## A0ABI7XZQ9 Tim10-like domain-containing protein in Felis catus

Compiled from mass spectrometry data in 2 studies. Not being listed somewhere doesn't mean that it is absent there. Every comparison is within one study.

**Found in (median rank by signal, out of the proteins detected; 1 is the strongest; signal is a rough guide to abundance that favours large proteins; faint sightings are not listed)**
* brain [no. 650 of 1300 (1 study)]
* renal medulla [no. 890 of 2400 (1 study)]
* renal cortex [no. 1200 of 2600 (1 study)]